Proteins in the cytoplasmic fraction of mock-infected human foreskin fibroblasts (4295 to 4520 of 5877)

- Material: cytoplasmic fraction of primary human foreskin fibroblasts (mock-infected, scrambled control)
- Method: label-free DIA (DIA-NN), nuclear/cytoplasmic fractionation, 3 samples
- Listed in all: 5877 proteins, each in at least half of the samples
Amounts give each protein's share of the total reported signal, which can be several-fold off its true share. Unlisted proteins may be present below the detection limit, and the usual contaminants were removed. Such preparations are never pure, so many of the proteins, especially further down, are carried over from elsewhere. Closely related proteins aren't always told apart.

Rank	Gene	Protein	Amount (ppm)	Seen in	Known location
4295	RB1	Retinoblastoma-associated protein	18	3/3	nucleus and cytoplasm
4296	FUT8	Alpha-(1,6)-fucosyltransferase	18	3/3	Golgi
4297	BLOC1S6	Biogenesis of lysosome-related organelles complex 1 subunit 6	18	3/3	cytoplasm and membrane
4298	NELFE	Negative elongation factor E	18	3/3	nucleus and chromosome
4299	DCUN1D5	DCN1-like protein 5	18	3/3	nucleus and cytoplasm
4300	SYAP1	Synapse-associated protein 1	18	3/3	cytoplasm and perinuclear region
4301	CTU2	Cytoplasmic tRNA 2-thiolation protein 2	18	3/3	cytoplasm
4302	KDM1A	Lysine-specific histone demethylase 1A	18	3/3	nucleus and chromosome
4303	LDAF1	Lipid droplet assembly factor 1	18	3/3	endoplasmic reticulum and lipid droplet
4304	ZFP36L2	mRNA decay activator protein ZFP36L2	18	3/3	nucleus and cytoplasm
4305	TMOD1	Tropomodulin-1	18	2/3	cytoplasm and cytoskeleton
4306	DVL3	Segment polarity protein dishevelled homolog DVL-3	18	3/3	cytoplasm
4307	TRPV2	Transient receptor potential cation channel subfamily V member 2	18	3/3	cell membrane and cytoplasm
4308	SCAF4	SR-related and CTD-associated factor 4	18	3/3	nucleus
4309	AMPH	Amphiphysin	18	3/3	cytoplasmic vesicle and secretory vesicle
4310	FMNL3	Formin-like protein 3	18	3/3	cytoplasm and cell membrane
4311	PTER	N-acetyltaurine hydrolase	18	3/3	cytoplasm and cytosol
4312	TTPAL	Alpha-tocopherol transfer protein-like	18	3/3	
4313	NOTCH3	Neurogenic locus notch homolog protein 3	18	3/3	cell membrane and nucleus
4314	CHD9	Chromodomain-helicase-DNA-binding protein 9	18	3/3	cytoplasm and nucleus
4315	TRIM47	E3 ubiquitin-protein ligase TRIM47	18	3/3	cytoplasm and nucleus
4316	RUFY2	RUN and FYVE domain-containing protein 2	18	3/3	nucleus
4317	TMED8	Protein TMED8	18	3/3	
4318	ACIN1	Apoptotic chromatin condensation inducer in the nucleus	18	3/3	nucleus and nucleoplasm
4319	CLP1	Polyribonucleotide 5'-hydroxyl-kinase Clp1	18	3/3	nucleus
4320	PSEN1/PSEN2	Presenilin-1	18	3/3	endoplasmic reticulum and Golgi
4321	TRAPPC13	Trafficking protein particle complex subunit 13	18	3/3	
4322	ATP9A	Probable phospholipid-transporting ATPase IIA	18	3/3	early endosome membrane and recycling endosome membrane
4323	DPCD	Protein DPCD	18	3/3	
4324	CAV2	Caveolin-2	18	3/3	nucleus and cytoplasm
4325	SELENOO	Protein adenylyltransferase SelO, mitochondrial	18	3/3	mitochondrion
4326	PYCR3	Pyrroline-5-carboxylate reductase 3	18	3/3	cytoplasm
4327	FIP1L1	Pre-mRNA 3'-end-processing factor FIP1	18	3/3	nucleus
4328	KLC4	Kinesin light chain 4	18	3/3	cytoplasm and cytoskeleton
4329	SIK3	Serine/threonine-protein kinase SIK3	18	3/3	cytoplasm
4330	MLST8	Target of rapamycin complex subunit LST8	18	3/3	lysosome and cytoplasm
4331	ANAPC2	Anaphase-promoting complex subunit 2	18	3/3	
4332	RAB4B	Ras-related protein Rab-4B	18	3/3	cell membrane and early endosome membrane
4333	GPCPD1	Glycerophosphocholine phosphodiesterase GPCPD1	18	2/3	cytoplasm and cytosol
4334	SLC25A32	Solute carrier family 25 member 32	18	3/3	mitochondrion
4335	IFIT1	Antiviral innate immune response effector IFIT1	18	3/3	cytoplasm
4336	TXNIP	Thioredoxin-interacting protein	18	3/3	cytoplasm and nucleus
4337	SSPN	Sarcospan	18	2/3	cell membrane and sarcolemma
4338	FKRP	Ribitol 5-phosphate transferase FKRP	18	3/3	Golgi and secreted
4339	HSPA12A	Heat shock 70 kDa protein 12A	18	3/3	cytoplasm and nucleus
4340	DDX52	Probable ATP-dependent RNA helicase DDX52	18	2/3	nucleus and nucleolus
4341	ECD	Protein ecdysoneless homolog	18	3/3	cytoplasm and nucleus
4342	PPP2R1B	Serine/threonine-protein phosphatase 2A 65 kDa regulatory subunit A beta isoform	18	3/3	
4343	ARIH2	E3 ubiquitin-protein ligase ARIH2	18	3/3	nucleus and cytoplasm
4344	PAK4	Serine/threonine-protein kinase PAK 4	18	3/3	cytoplasm
4345	IGF1R	Insulin-like growth factor 1 receptor	18	3/3	cell membrane
4346	NUP58	Nucleoporin p58/p45	18	3/3	nucleus and nuclear pore complex
4347	OTUD6B	Deubiquitinase OTUD6B	18	3/3	
4348	NFATC4	Nuclear factor of activated T-cells, cytoplasmic 4	18	3/3	cytoplasm and nucleus
4349	SMARCAL1	SWI/SNF-related matrix-associated actin-dependent regulator of chromatin subfamily A-like protein 1	18	3/3	nucleus
4350	UBE2S	Ubiquitin-conjugating enzyme E2 S	18	3/3	
4351	ACAD10	Acyl-CoA dehydrogenase family member 10	18	3/3	
4352	MOSPD2	Motile sperm domain-containing protein 2	18	3/3	endoplasmic reticulum
4353	GFM2	Ribosome-releasing factor 2, mitochondrial	18	3/3	mitochondrion
4354	PPTC7	Protein phosphatase PTC7 homolog	18	3/3	mitochondrion
4355	NFIX	Nuclear factor 1 X-type	18	3/3	nucleus
4356	TMEM120A	Transmembrane protein 120A	17	3/3	cell membrane and nucleus
4357	PPP3CC	Serine/threonine-protein phosphatase 2B catalytic subunit gamma isoform	17	3/3	mitochondrion
4358	BRAT1	Integrator complex assembly factor BRAT1	17	3/3	nucleus and cytoplasm
4359	CACNA2D1	Voltage-dependent calcium channel subunit alpha-2/delta-1	17	3/3	membrane and cell membrane
4360	NXF1	Nuclear RNA export factor 1	17	3/3	nucleus and nucleoplasm
4361	WDFY3	WD repeat and FYVE domain-containing protein 3	17	3/3	nucleus and cytoplasm
4362	OTUD7B	OTU domain-containing protein 7B	17	3/3	cytoplasm and nucleus
4363	RHBDD2	Rhomboid domain-containing protein 2	17	3/3	Golgi
4364	LAMA4	Laminin subunit alpha-4	17	3/3	secreted and extracellular space
4365	SZRD1	SUZ RNA-binding domain-containing	17	3/3	
4366	TSR3	18S rRNA aminocarboxypropyltransferase	17	3/3	cytoplasm
4367	CLIC2	Chloride intracellular channel protein 2	17	3/3	cytoplasm and membrane
4368	CNOT7	CCR4-NOT transcription complex subunit 7	17	3/3	nucleus and cytoplasm
4369	RNF185	E3 ubiquitin-protein ligase RNF185	17	3/3	mitochondrion and endoplasmic reticulum
4370	NUP35	Nucleoporin NUP35	17	3/3	nucleus and nuclear pore complex
4371	LIMCH1	LIM and calponin homology domains-containing protein 1	17	3/3	cytoplasm and cytoskeleton
4372	GPAT4	Glycerol-3-phosphate acyltransferase 4	17	3/3	endoplasmic reticulum
4373	PDRG1	p53 and DNA damage-regulated protein 1	17	3/3	cytoplasm
4374	SLC20A2	Sodium-dependent phosphate transporter 2	17	3/3	cell membrane and apical cell membrane
4375	BAG5	BAG family molecular chaperone regulator 5	17	3/3	
4376	TMEM128	Transmembrane protein 128	17	3/3	membrane
4377	DBR1	Lariat debranching enzyme	17	3/3	nucleus
4378	ANAPC7	Anaphase-promoting complex subunit 7	17	3/3	cytoplasm and cytoskeleton
4379	MRPL18	Large ribosomal subunit protein uL18m	17	3/3	mitochondrion
4380	DOCK9	Dedicator of cytokinesis protein 9	17	3/3	endomembrane system
4381	RAB27A	Ras-related protein Rab-27A	17	3/3	membrane and melanosome
4382	MTO1	5-taurinomethyluridine-[tRNA] synthase subunit MTO1, mitochondrial	17	3/3	mitochondrion
4383	UBR3	E3 ubiquitin-protein ligase UBR3	17	3/3	membrane
4384	PCDHGC3	Protocadherin gamma-C3	17	3/3	cell membrane
4385	NAA20	N-alpha-acetyltransferase 20	17	3/3	cytoplasm and nucleus
4386	TBL1Y/TBL1XR1	F-box-like/WD repeat-containing protein TBL1Y	17	3/3	nucleus
4387	TMEM184C	Transmembrane protein 184C	17	3/3	membrane
4388	UBR1	E3 ubiquitin-protein ligase UBR1	17	3/3	cytoplasm and cytosol
4389	DNAJC17	DnaJ homolog subfamily C member 17	17	3/3	cytoplasm and nucleus
4390	FAM120C	Constitutive coactivator of PPAR-gamma-like protein 2	17	3/3	
4391	PCM1	Pericentriolar material 1 protein	17	3/3	cytoplasm and cytoskeleton
4392	SAMM50	Sorting and assembly machinery component 50 homolog	17	3/3	mitochondrion and cytoplasm
4393	FRYL	Protein furry homolog-like	17	3/3	
4394	ZWINT	Outer kinetochore KNL1 complex subunit ZWINT	17	3/3	nucleus and chromosome
4395	BUD23	18S rRNA (guanine-N(7))-methyltransferase	17	3/3	nucleus and nucleoplasm
4396	MANBA	Beta-mannosidase	17	3/3	lysosome
4397	DICER1	Endoribonuclease Dicer	17	3/3	cytoplasm and perinuclear region
4398	PARG	Poly(ADP-ribose) glycohydrolase	17	3/3	nucleus and cytoplasm
4399	NCOA5	Nuclear receptor coactivator 5	17	2/3	nucleus
4400	BCAP29	B-cell receptor-associated protein 29	17	3/3	endoplasmic reticulum
4401	AGPAT1	1-acyl-sn-glycerol-3-phosphate acyltransferase alpha	17	3/3	endoplasmic reticulum
4402	VPS37A	Vacuolar protein sorting-associated protein 37A	17	3/3	late endosome membrane and nucleus
4403	PHF23	PHD finger protein 23	17	3/3	nucleus and cytoplasm
4404	WDR4	tRNA (guanine-N(7)-)-methyltransferase non-catalytic subunit WDR4	17	3/3	nucleus and chromosome
4405	XYLT1	Xylosyltransferase 1	17	3/3	Golgi and secreted
4406	BUD31	Protein BUD31 homolog	17	3/3	nucleus
4407	DCTN5	Dynactin subunit 5	17	3/3	cytoplasm and cytoskeleton
4408	URI1	Unconventional prefoldin RPB5 interactor 1	17	3/3	nucleus and cytoplasm
4409	GGA2	ADP-ribosylation factor-binding protein GGA2	17	3/3	Golgi and endosome membrane
4410	SIPA1L1	Signal-induced proliferation-associated 1-like protein 1	17	3/3	cytoplasm and cytoskeleton
4411	RPAP1	RNA polymerase II-associated protein 1	17	3/3	nucleus
4412	DKK3	Dickkopf-related protein 3	17	3/3	secreted
4413	ASCC1	Activating signal cointegrator 1 complex subunit 1	17	3/3	nucleus
4414	SIDT2	SID1 transmembrane family member 2	17	3/3	lysosome and cell membrane
4415	TRIM22	E3 ubiquitin-protein ligase TRIM22	17	3/3	cytoplasm and nucleus
4416	PIP5K1C	Phosphatidylinositol 4-phosphate 5-kinase type-1 gamma	17	3/3	cell membrane and endomembrane system
4417	EPN2	Epsin-2	17	3/3	cytoplasm and cytoplasmic vesicle
4418	GALNT7	N-acetylgalactosaminyltransferase 7	17	3/3	Golgi
4419	RETREG2	Reticulophagy regulator 2	17	3/3	endoplasmic reticulum
4420	CWF19L1	CWF19-like protein 1	17	3/3	
4421	EIF4E2	Eukaryotic translation initiation factor 4E type 2	17	3/3	cytoplasm and p-body
4422	DMD/UTRN	Dystrophin	17	3/3	cell membrane and sarcolemma
4423	ADNP	Activity-dependent neuroprotector homeobox protein	17	3/3	nucleus and chromosome
4424	EPHB2	Ephrin type-B receptor 2	17	3/3	cell membrane and cell projection
4425	CIAO2B	Cytosolic iron-sulfur assembly component 2B	17	3/3	nucleus and cytoplasm
4426	PRRC2B	Protein PRRC2B	17	3/3	
4427	RXRB	Retinoic acid receptor RXR-beta	17	3/3	nucleus and cytoplasm
4428	ALG6	Dolichyl pyrophosphate Man9GlcNAc2 alpha-1,3-glucosyltransferase	17	3/3	endoplasmic reticulum
4429	ABI2	Abl interactor 2	17	3/3	cytoplasm and nucleus
4430	KIFAP3	Kinesin-associated protein 3	17	3/3	
4431	GPKOW	G-patch domain and KOW motifs-containing protein	17	3/3	nucleus
4432	SAMD9	Sterile alpha motif domain-containing protein 9	17	3/3	cytoplasm
4433	ATP2A3	Sarcoplasmic/endoplasmic reticulum calcium ATPase 3	17	3/3	nucleus and endoplasmic reticulum
4434	DOP1B	Protein DOP1B	17	3/3	early endosome membrane and Golgi
4435	SMPDL3A	Cyclic GMP-AMP phosphodiesterase SMPDL3A	17	3/3	secreted
4436	MRPS21	Small ribosomal subunit protein bS21m	17	3/3	mitochondrion
4437	RNF114	E3 ubiquitin-protein ligase RNF114	17	3/3	cytoplasm and nucleus
4438	SLBP	Histone RNA hairpin-binding protein	17	3/3	cytoplasm and nucleus
4439	MICU1	Calcium uptake protein 1, mitochondrial	17	3/3	mitochondrion
4440	SNX30	Sorting nexin-30	17	3/3	early endosome membrane
4441	ATP12A	Potassium-transporting ATPase alpha chain 2	17	3/3	apical cell membrane
4442	ATG101	Autophagy-related protein 101	17	3/3	cytoplasm and preautophagosomal structure
4443	CPSF2	Cleavage and polyadenylation specificity factor subunit 2	17	3/3	nucleus
4444	PIGG	GPI ethanolamine phosphate transferase 2, catalytic subunit	17	3/3	endoplasmic reticulum
4445	MTHFS	5-formyltetrahydrofolate cyclo-ligase	17	3/3	cytoplasm
4446	MNAT1	CDK-activating kinase assembly factor MAT1	17	3/3	nucleus
4447	CHKA	Choline kinase alpha	17	3/3	cytoplasm and cytosol
4448	MRPS10	Small ribosomal subunit protein uS10m	17	3/3	mitochondrion
4449	PIH1D1	PIH1 domain-containing protein 1	17	3/3	nucleus
4450	DGUOK	Deoxyguanosine kinase, mitochondrial	16	3/3	mitochondrion
4451	RANBP9	Ran-binding protein 9	16	3/3	cytoplasm and nucleus
4452	DNAJC16	DnaJ homolog subfamily C member 16	16	3/3	endoplasmic reticulum
4453	DSTYK	Dual serine/threonine and tyrosine protein kinase	16	3/3	cytoplasm and cell membrane
4454	MRFAP1	MORF4 family-associated protein 1	16	3/3	nucleus and cytoplasm
4455	CUEDC1	CUE domain-containing protein 1	16	3/3	
4456	PDGFRA	Platelet-derived growth factor receptor alpha	16	3/3	cell membrane and cell projection
4457	SIRT3	NAD-dependent protein deacetylase sirtuin-3, mitochondrial	16	3/3	mitochondrion
4458	MTMR1	Phosphatidylinositol-3-phosphate phosphatase MTMR1	16	3/3	cell membrane and cytoplasm
4459	NDST1	Bifunctional heparan sulfate N-deacetylase/N-sulfotransferase 1	16	3/3	Golgi
4460	WDR48	WD repeat-containing protein 48	16	3/3	nucleus and cytoplasm
4461	ARAF	Serine/threonine-protein kinase A-Raf	16	3/3	
4462	IKBKB	Inhibitor of nuclear factor kappa-B kinase subunit beta	16	3/3	cytoplasm and nucleus
4463	APAF1	Apoptotic protease-activating factor 1	16	3/3	cytoplasm
4464	CDK17	Cyclin-dependent kinase 17	16	3/3	
4465	ITGB5	Integrin beta-5	16	3/3	cell membrane
4466	GUF1	Translation factor GUF1, mitochondrial	16	3/3	mitochondrion
4467	SUMO3	Small ubiquitin-related modifier 3	16	3/3	cytoplasm and nucleus
4468	HDAC2	Histone deacetylase 2	16	3/3	nucleus and cytoplasm
4469	SCAP	Sterol regulatory element-binding protein cleavage-activating protein	16	3/3	endoplasmic reticulum and Golgi
4470	ZC3H14	Zinc finger CCCH domain-containing protein 14	16	3/3	nucleus and cytoplasm
4471	CYP2U1	Cytochrome P450 2U1	16	3/3	endoplasmic reticulum and microsome membrane
4472	ERI1	3'-5' exoribonuclease 1	16	3/3	cytoplasm and nucleus
4473	KLHL9	Kelch-like protein 9	16	3/3	
4474	MIEF1	Mitochondrial dynamics protein MIEF1	16	3/3	mitochondrion
4475	MTPAP	Poly(A) RNA polymerase, mitochondrial	16	3/3	cytoplasm and mitochondrion
4476	POLR2I	DNA-directed RNA polymerase II subunit RPB9	16	3/3	nucleus and nucleolus
4477	ZFYVE1	Zinc finger FYVE domain-containing protein 1	16	3/3	Golgi and endoplasmic reticulum
4478	DNAJC21	DnaJ homolog subfamily C member 21	16	3/3	cytoplasm and nucleus
4479	MARK2	Serine/threonine-protein kinase MARK2	16	3/3	cell membrane and cytoplasm
4480	SART1	U4/U6.U5 tri-snRNP-associated protein 1	16	3/3	nucleus
4481	UBE2T	Ubiquitin-conjugating enzyme E2 T	16	3/3	nucleus
4482	WDR5	WD repeat-containing protein 5	16	3/3	nucleus
4483	B4GALT4	Beta-1,4-galactosyltransferase 4	16	3/3	Golgi and secreted
4484	VMA12	Vacuolar ATPase assembly protein VMA12	16	3/3	cytoplasmic vesicle and copi-coated vesicle membrane
4485	KDM1B	Lysine-specific histone demethylase 2	16	2/3	nucleus and chromosome
4486	SMG8	Nonsense-mediated mRNA decay factor SMG8	16	3/3	
4487	HEMK2	Methyltransferase HEMK2	16	3/3	nucleus
4488	MLLT1	Protein ENL	16	3/3	nucleus
4489	NT5DC1	5'-nucleotidase domain-containing protein 1	16	3/3	
4490	BAK1	Bcl-2 homologous antagonist/killer	16	3/3	mitochondrion
4491	ALG13	UDP-N-acetylglucosamine transferase subunit ALG13	16	3/3	endoplasmic reticulum
4492	SEC11B/SEC11A	Putative signal peptidase complex catalytic subunit SEC11B	16	3/3	membrane
4493	BAG4	BAG family molecular chaperone regulator 4	16	3/3	cytoplasm
4494	FNBP1	Formin-binding protein 1	16	3/3	cytoplasm and cytoskeleton
4495	WASF3	Actin-binding protein WASF3	16	3/3	cytoplasm and cytoskeleton
4496	FBXO4	F-box only protein 4	16	3/3	cytoplasm
4497	FRMD8	FERM domain-containing protein 8	16	3/3	cytoplasm and cytosol
4498	INTS13	Integrator complex subunit 13	16	3/3	nucleus and cytoplasm
4499	KCTD5	BTB/POZ domain-containing protein KCTD5	16	3/3	cytoplasm and cytosol
4500	EIF2B2	Translation initiation factor eIF2B subunit beta	16	3/3	cytoplasm and cytosol
4501	ADAM12	Disintegrin and metalloproteinase domain-containing protein 12	16	3/3	cell membrane and secreted
4502	DDX49	Probable ATP-dependent RNA helicase DDX49	16	3/3	nucleus and nucleolus
4503	NUMA1	Nuclear mitotic apparatus protein 1	16	3/3	nucleus and nucleoplasm
4504	SLC7A6	Y+L amino acid transporter 2	16	3/3	cell membrane
4505	TRIP11	Thyroid receptor-interacting protein 11	16	3/3	Golgi and cytoplasm
4506	PUSL1	tRNA pseudouridine synthase-like 1	16	3/3	
4507	SELENOS	Selenoprotein S	16	3/3	endoplasmic reticulum and cytoplasm
4508	CD248	Endosialin	16	3/3	membrane
4509	NT5C3A	Cytosolic 5'-nucleotidase 3A	16	3/3	cytoplasm and endoplasmic reticulum
4510	TAF15	TATA-binding protein-associated factor 2N	16	3/3	nucleus and cytoplasm
4511	TMEM259	Membralin	16	3/3	endoplasmic reticulum
4512	B4GAT1	Beta-1,4-glucuronyltransferase 1	16	3/3	Golgi
4513	CIAO2A	Cytosolic iron-sulfur assembly component 2A	16	3/3	cytoplasm
4514	DOK1	Docking protein 1	16	3/3	cytoplasm and nucleus
4515	CCDC88A	Girdin	16	3/3	cell membrane and cytoplasm
4516	CAMK1	Calcium/calmodulin-dependent protein kinase type 1	16	3/3	cytoplasm and nucleus
4517	RNF25	E3 ubiquitin-protein ligase RNF25	16	3/3	cytoplasm
4518	TOE1	Target of EGR1 protein 1	16	3/3	nucleus and nucleolus
4519	PUM2	Pumilio homolog 2	16	3/3	cytoplasm and cytoplasmic granule
4520	COMMD8	COMM domain-containing protein 8	16	3/3	cytoplasm and nucleus